Title: Inosine-5'-monophosphate dehydrogenase (impdh1b) in Danio rerio

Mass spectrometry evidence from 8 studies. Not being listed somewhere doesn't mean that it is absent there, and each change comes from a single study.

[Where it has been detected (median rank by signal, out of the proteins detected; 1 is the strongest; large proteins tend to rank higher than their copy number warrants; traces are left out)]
PAC2 cells [#490 of 6400 (1 study)]
embryo [#670 of 4600 (2 studies, 500 to 840)]
larval trunk [#880 of 6800 (1 study)]
sperm [#1300 of 4700 (1 study)]
atrium [#1400 of 5300 (1 study)]
retina [#890 of 1300 (1 study)]
ventricle [#1900 of 5000 (1 study)]
liver [#2000 of 5200 (1 study)]

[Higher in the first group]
day 14 (stationary phase) vs day 8 (exponential phase) [zebrafish PAC2 embryonic cell line cultured cells]: 2.6-fold (n=4)
day 28 (late stationary phase) vs day 4 (early exponential phase) [zebrafish PAC2 embryonic cell line cultured cells]: 3.2-fold (n=3)
day 18 (early stationary phase) vs day 7 (mid-exponential phase) [zebrafish PAC2 embryonic cell line cultured cells]: 3.1-fold (n=3)